## SCAND3 SCAN domain-containing protein 3 in Homo sapiens [Q6R2W3]

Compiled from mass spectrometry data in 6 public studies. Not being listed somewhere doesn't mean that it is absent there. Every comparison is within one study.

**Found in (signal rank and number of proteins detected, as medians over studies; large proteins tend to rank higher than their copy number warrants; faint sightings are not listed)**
- colorectal cancer organoids — #1200 of 6200 (1 study)
- KM12 cells — #2100 of 4300 (1 study)

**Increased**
- TBXT-inhibiting DARPin D4 vs control DARPin E3_5, both with non-targeting sgRNA [human UM-Chor1 chordoma cells expressing Cas9]: 1.6× (n=3)

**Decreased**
- day 7 of neuronal differentiation vs undifferentiated iPSCs [human KOLF2.1J iPSCs differentiated into neurons in culture]: 3.4× (n=5)
- day 10 of neuronal differentiation vs undifferentiated iPSCs [human KOLF2.1J iPSCs differentiated into neurons in culture]: 10× (n=5)
- day 14 of neuronal differentiation vs undifferentiated iPSCs [human KOLF2.1J iPSCs differentiated into neurons in culture]: 3.3× (n=5)
- day 21 of neuronal differentiation vs undifferentiated iPSCs [human KOLF2.1J iPSCs differentiated into neurons in culture]: 6.7× (n=5)
- day 28 of neuronal differentiation vs undifferentiated iPSCs [human KOLF2.1J iPSCs differentiated into neurons in culture]: 4× (n=5)
- 100 nM crenolanib vs DMSO control [extracellular vesicles secreted by human MOLM-14 acute myeloid leukemia cells]: 1.7× (n=3)
- 10 nM crenolanib plus 50 nM HPI-1 vs DMSO control [extracellular vesicles secreted by human MOLM-14 acute myeloid leukemia cells]: 1.6× (n=3)

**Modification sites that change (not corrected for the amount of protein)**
- S788 phosphorylation (Q6R2W3): cisplatin for 24 h vs untreated, V5-CT45 cells [human OVCAR5 ovarian cancer cells]: 6.1× lower (n=4)